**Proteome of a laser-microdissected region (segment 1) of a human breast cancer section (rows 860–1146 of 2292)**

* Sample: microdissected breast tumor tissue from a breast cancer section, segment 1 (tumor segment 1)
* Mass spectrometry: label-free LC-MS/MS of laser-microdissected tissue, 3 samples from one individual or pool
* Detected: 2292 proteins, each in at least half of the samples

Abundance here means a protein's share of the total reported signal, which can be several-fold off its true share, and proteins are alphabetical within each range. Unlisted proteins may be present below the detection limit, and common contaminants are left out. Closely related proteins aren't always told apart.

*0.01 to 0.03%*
Alanine--tRNA ligase, cytoplasmic (AARS1); ATP-binding cassette sub-family F member 1 (ABCF1); Putative protein-lysine deacylase ABHD14B (ABHD14B); Golgi resident protein GCP60 (ACBD3); Acyl-coenzyme A thioesterase 1 (ACOT1/ACOT2); Peroxisomal acyl-coenzyme A oxidase 1 (ACOX1); Medium-chain acyl-CoA ligase ACSF2, mitochondrial (ACSF2); Fatty acid CoA ligase Acsl3 (ACSL3); Acetyl-coenzyme A synthetase 2-like, mitochondrial (ACSS1); Alpha-centractin (ACTR1A); S-adenosylhomocysteine hydrolase-like protein 1 (AHCYL1/AHCYL2); Alpha-2-HS-glycoprotein (AHSG); Aminoacyl tRNA synthase complex-interacting multifunctional protein 2 (AIMP2); Adenylate kinase 2, mitochondrial (AK2); Aflatoxin B1 aldehyde reductase member 2 (AKR7A2); Delta-aminolevulinic acid dehydratase (ALAD); CD166 antigen (ALCAM); Delta-1-pyrroline-5-carboxylate synthase (ALDH18A1); Aldehyde dehydrogenase X, mitochondrial (ALDH1B1); Acidic leucine-rich nuclear phosphoprotein 32 family member B (ANP32B).
AP-2 complex subunit alpha-2 (AP2A2); AP-2 complex subunit beta (AP2B1); Apoptosis inhibitor 5 (API5); Apolipoprotein A-IV (APOA4); ADP-ribosylation factor-like protein 8A (ARL8A); Actin-related protein 2/3 complex subunit 1A (ARPC1A); Actin-related protein 2/3 complex subunit 5 (ARPC5); Atlastin-3 (ATL3); Copper transport protein ATOX1 (ATOX1); V-type proton ATPase subunit E 1 (ATP6V1E1); Mitotic checkpoint protein BUB3 (BUB3); eIF5-mimic protein 2 (BZW1); Complement component 1 Q subcomponent-binding protein, mitochondrial (C1QBP); Calcyclin-binding protein (CACYBP); Calcium/calmodulin-dependent protein kinase type II subunit delta (CAMK2D); F-actin-capping protein subunit alpha-2 (CAPZA2); Calpastatin (CAST); CD59 glycoprotein (CD59); Cadherin-1 (CDH1); Ceramide synthase 2 (CERS2).
Creatine kinase U-type, mitochondrial (CKMT1A); Chloride intracellular channel protein 4 (CLIC4); Clathrin interactor 1 (CLINT1); Chymase (CMA1); Carboxymethylenebutenolidase homolog (CMBL); UMP-CMP kinase (CMPK1); UMP-CMP kinase 2, mitochondrial (CMPK2); Calponin-2 (CNN2); Protein canopy homolog 2 (CNPY2); Coatomer subunit gamma-2 (COPG2); Coatomer subunit zeta-1 (COPZ1); Coronin-1B (CORO1B); Coronin-1C (CORO1C); Cytochrome c oxidase subunit 5B, mitochondrial (COX5B); Mast cell carboxypeptidase A (CPA3); Copine-1 (CPNE1); Carnitine O-palmitoyltransferase 1, liver isoform (CPT1A); Cysteine-rich protein 2 (CRIP2); Quinone oxidoreductase (CRYZ); Casein kinase II subunit alpha (CSNK2A1/CSNK2A3).
CTP synthase 2 (CTPS2); DAZ-associated protein 1 (DAZAP1); Drebrin-like protein (DBNL); Dynactin subunit 2 (DCTN2); L-xylulose reductase (DCXR); Putative hydrolase DDAH2 (DDAH2); Probable ATP-dependent RNA helicase DDX6 (DDX6); Dehydrogenase/reductase SDR family member 7 (DHRS7); Dynamin-1-like protein (DNM1L); 5-hydroxymethyl-dUMP N-hydrolase (DNPH1); Cytoplasmic dynein 1 light intermediate chain 1 (DYNC1LI1); Delta(3,5)-Delta(2,4)-dienoyl-CoA isomerase, mitochondrial (ECH1); Enoyl-CoA delta isomerase 2 (ECI2); Extracellular matrix protein 1 (ECM1); EGF-containing fibulin-like extracellular matrix protein 1 (EFEMP1); Eukaryotic translation initiation factor 1 (EIF1/EIF1B); Eukaryotic translation initiation factor 2 subunit 2 (EIF2S2); Eukaryotic translation initiation factor 3 subunit D (EIF3D); Eukaryotic translation initiation factor 3 subunit E (EIF3E); Eukaryotic translation initiation factor 3 subunit G (EIF3G).
Eukaryotic translation initiation factor 3 subunit I (EIF3I); Eukaryotic translation initiation factor 3 subunit M (EIF3M); Eukaryotic translation initiation factor 4E (EIF4E); Eukaryotic translation initiation factor 4H (EIF4H); ELAV-like protein 1 (ELAVL1); Elongin-C (ELOC); Emerin (EMD); Erlin-2 (ERLIN2); S-formylglutathione hydrolase (ESD); Extended synaptotagmin-1 (ESYT1); Ena/VASP-like protein (EVL); RNA-binding protein EWS (EWSR1); FAS-associated factor 2 (FAF2); Oxaloacetate tautomerase FAHD1, mitochondrial (FAHD1); Protein FAM98B (FAM98B); Fibulin-1 (FBLN1); Fibromodulin (FMOD); Fascin (FSCN1); Ferritin heavy chain (FTH1); Galactokinase (GALK1).
Guanylate-binding protein 2 (GBP2); Ganglioside-induced differentiation-associated protein 1 (GDAP1); Glycolipid transfer protein (GLTP); GMP reductase 2 (GMPR2); Glucosamine-6-phosphate deaminase 1 (GNPDA1/GNPDA2); Golgi reassembly-stacking protein 2 (GORASP2); Glycerol-3-phosphate dehydrogenase 1-like protein (GPD1L); Gasdermin-D (GSDMD); Histone H1.10 (H1-10); Histone H2AX (H2AX/H2AC1); Hydroxyacyl-coenzyme A dehydrogenase, mitochondrial (HADH); Beta-hexosaminidase subunit beta (HEXB); HLA class I histocompatibility antigen, B alpha chain (HLA-B); Heme oxygenase 1 (HMOX1); Very-long-chain 3-oxoacyl-CoA reductase (HSD17B12); Putative heat shock protein HSP 90-beta 2 (HSP90AB2P); Heat shock-related 70 kDa protein 2 (HSPA2); Isocitrate dehydrogenase [NAD] subunit alpha, mitochondrial (IDH3A); Interferon-induced protein 44-like (IFI44L); Immunoglobulin kappa constant (IGKC).
Interleukin-1 receptor antagonist protein (IL1RN); Inositol polyphosphate 4-phosphatase type II (INPP4B); Importin-7 (IPO7); Integrin beta-1 (ITGB1); Lysine--tRNA ligase (KARS1); BTB/POZ domain-containing protein KCTD12 (KCTD12); Kininogen-1 (KNG1); Glutathione S-transferase LANCL1 (LANCL1); LIM and SH3 domain protein 1 (LASP1); Lon protease homolog, mitochondrial (LONP1); Lipoma-preferred partner (LPP); Acyl-protein thioesterase 1 (LYPLA1); Microtubule-actin cross-linking factor 1, isoforms 1/2/3/4/5 (MACF1); Melanoma-associated antigen D2 (MAGED2); Microtubule-associated protein RP/EB family member 1 (MAPRE1); Myristoylated alanine-rich C-kinase substrate (MARCKS); S-adenosylmethionine synthase isoform type-2 (MAT2A); Mitochondrial antiviral-signaling protein (MAVS); Glutathione S-transferase 3, mitochondrial (MGST3); Malectin (MLEC).
Protein LYRIC (MTDH); Myotrophin (MTPN); Myeloid-associated differentiation marker (MYADM); F-box only protein 50 (NCCRP1); Protein NDRG1 (NDRG1); NADH dehydrogenase [ubiquinone] 1 alpha subcomplex subunit 10, mitochondrial (NDUFA10); Cytochrome c oxidase subunit NDUFA4 (NDUFA4); NADH dehydrogenase [ubiquinone] 1 alpha subcomplex subunit 9, mitochondrial (NDUFA9); NADH dehydrogenase [ubiquinone] iron-sulfur protein 2, mitochondrial (NDUFS2); NADH dehydrogenase [ubiquinone] iron-sulfur protein 3, mitochondrial (NDUFS3); NAD(P)H dehydrogenase [quinone] 1 (NQO1); Nucleobindin-1 (NUCB1); Nuclear migration protein nudC (NUDC); 2'-5'-oligoadenylate synthase 1 (OAS1); 2-oxoglutarate dehydrogenase complex component E1 (OGDH); Oxysterol-binding protein 1 (OSBP); Platelet-activating factor acetylhydrolase IB subunit beta (PAFAH1B1); Serine/threonine-protein kinase PAK 2 (PAK2/PAK3); Pyruvate dehydrogenase E1 component subunit alpha, somatic form, mitochondrial (PDHA1); Pyruvate dehydrogenase E1 component subunit beta, mitochondrial (PDHB).
PDZ and LIM domain protein 1 (PDLIM1); PDZ and LIM domain protein 5 (PDLIM5); Peroxisomal membrane protein 11B (PEX11B); Membrane-associated progesterone receptor component 1 (PGRMC1); 14 kDa phosphohistidine phosphatase (PHPT1); Serum paraoxonase/arylesterase 2 (PON2); Serine/threonine-protein phosphatase 2A 56 kDa regulatory subunit epsilon isoform (PPP2R5E); Proteasome subunit beta type-10 (PSMB10); Proteasome subunit beta type-9 (PSMB9); 26S proteasome non-ATPase regulatory subunit 13 (PSMD13); 26S proteasome non-ATPase regulatory subunit 14 (PSMD14); 26S proteasome non-ATPase regulatory subunit 5 (PSMD5); Apoptosis-associated speck-like protein containing a CARD (PYCARD); DNA repair protein RAD50 (RAD50); Histone-binding protein RBBP7 (RBBP7); RNA-binding protein 39 (RBM39); Regulator of chromosome condensation (RCC1); Reticulocalbin-3 (RCN3); Regulator of microtubule dynamics protein 1 (RMDN1); Large ribosomal subunit protein eL24 (RPL24).
Large ribosomal subunit protein eL28 (RPL28); Large ribosomal subunit protein eL33 (RPL35A); Large ribosomal subunit protein eL38 (RPL38); Small ribosomal subunit protein eS10 (RPS10/RPS10P5); Small ribosomal subunit protein uS12 (RPS23); Small ribosomal subunit protein eS24 (RPS24); Small ribosomal subunit protein eS25 (RPS25); Small ribosomal subunit protein eS27 (RPS27); RNA transcription, translation and transport factor protein (RTRAF); Protein S100-P (S100P); Scaffold attachment factor B1 (SAFB); Sec1 family domain-containing protein 1 (SCFD1); Secernin-1 (SCRN1); SEC23-interacting protein (SEC23IP); Septin-11 (SEPTIN11); SERPINE1 mRNA-binding protein 1 (SERBP1); Serpin B7 (SERPINB7); Antithrombin-III (SERPINC1); Plasma protease C1 inhibitor (SERPING1); Sphingosine-1-phosphate lyase 1 (SGPL1).
SH3 domain-binding glutamic acid-rich-like protein 3 (SH3BGRL3); Tricarboxylate transport protein, mitochondrial (SLC25A1); Mitochondrial 2-oxoglutarate/malate carrier protein (SLC25A11); Spermine synthase (SMS); Small nuclear ribonucleoprotein Sm D3 (SNRPD3); Sorting nexin-6 (SNX6); Superoxide dismutase [Cu-Zn] (SOD1); Sepiapterin reductase (SPR); Sorcin (SRI); Signal recognition particle subunit SRP54 (SRP54); Signal recognition particle subunit SRP68 (SRP68); Signal recognition particle 9 kDa protein (SRP9); Serine/arginine-rich splicing factor 5 (SRSF5); FACT complex subunit SSRP1 (SSRP1); Signal transducer and activator of transcription 3 (STAT3); Stomatin (STOM); Succinate--CoA ligase [ADP/GDP-forming] subunit alpha, mitochondrial (SUCLG1); Synapse-associated protein 1 (SYAP1); Synaptogyrin-2 (SYNGR2); Tapasin (TAPBP).
Transducin beta-like protein 2 (TBL2); Triokinase/FMN cyclase (TKFC); Transmembrane 9 superfamily member 3 (TM9SF3); Lamina-associated polypeptide 2, isoforms beta/gamma (TMPO); Mitochondrial import receptor subunit TOM70 (TOMM70); Thiosulfate:glutathione sulfurtransferase (TSTD1); Tubulin beta-6 chain (TUBB6); Twinfilin-1 (TWF1); Thioredoxin-like protein 1 (TXNL1); Ubiquitin-conjugating enzyme E2 D3 (UBE2D3/UBE2D2); SUMO-conjugating enzyme UBC9 (UBE2I); Ubiquitin-conjugating enzyme E2 K (UBE2K); NEDD8-conjugating enzyme Ubc12 (UBE2M); Ubiquilin-1 (UBQLN1); UDP-glucose:glycoprotein glucosyltransferase 1 (UGGT1); Regulator of nonsense transcripts 1 (UPF1); Ubiquitin carboxyl-terminal hydrolase 7 (USP7); Ubiquitin carboxyl-terminal hydrolase 9X (USP9X); Vesicle-associated membrane protein-associated protein A (VAPA); Vacuolar protein sorting-associated protein 26A (VPS26A).
Vitronectin (VTN); 5'-3' exoribonuclease 2 (XRN2); Zyxin (ZYX).

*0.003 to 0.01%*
Prostatic acid phosphatase (ACP3); Adenylate kinase 4, mitochondrial (AK4); Aldehyde dehydrogenase family 16 member A1 (ALDH16A1); ATP synthase F(0) complex subunit f, mitochondrial (ATP5MF); Charged multivesicular body protein 4b (CHMP4B); Lysosomal protective protein (CTSA); DnaJ homolog subfamily A member 1 (DNAJA1); Dipeptidyl peptidase 2 (DPP7); Stalled ribosome sensor GCN1 (GCN1); Golgi membrane protein 1 (GOLM1); Transmembrane glycoprotein NMB (GPNMB); Glutathione peroxidase 1 (GPX1); Heme-binding protein 2 (HEBP2); HLA class II histocompatibility antigen, DR alpha chain (HLA-DRA); Scaffold protein ILK (ILK); 2-hydroxyacyl-CoA lyase 2 (ILVBL); Lysosome-associated membrane glycoprotein 1 (LAMP1); Methionine--tRNA ligase, cytoplasmic (MARS1); Melanophilin (MLPH); Acyl carrier protein, mitochondrial (NDUFAB1); Ornithine aminotransferase, mitochondrial (OAT); Astrocytic phosphoprotein PEA-15 (PEA15).
Plasminogen (PLG); Inorganic pyrophosphatase 2, mitochondrial (PPA2); Protein phosphatase 1 regulatory subunit 7 (PPP1R7); Interferon-inducible double-stranded RNA-dependent protein kinase activator A (PRKRA); Phosphoribosyl pyrophosphate synthase-associated protein 1 (PRPSAP1); Transcriptional activator protein Pur-alpha (PURA); ATP-dependent DNA helicase Q1 (RECQL); Ribonuclease 7 (RNASE7); Small ribosomal subunit protein uS14 (RPS29); Small COPII coat GTPase SAR1A (SAR1A); Protein transport protein Sec23A (SEC23A); Protein transport protein Sec61 subunit beta (SEC61B); Septin-8 (SEPTIN8); Small nuclear ribonucleoprotein-associated proteins B and B' (SNRPB/SNRPN); Serrate RNA effector molecule homolog (SRRT); Translocon-associated protein subunit alpha (SSR1); Signal transducer and activator of transcription 2 (STAT2); Transmembrane protein 43 (TMEM43); 182 kDa tankyrase-1-binding protein (TNKS1BP1); Torsin-1B (TOR1B); Ubiquitin-like modifier-activating enzyme 6 (UBA6); Cytochrome b-c1 complex subunit Rieske, mitochondrial (UQCRFS1/UQCRFS1P1).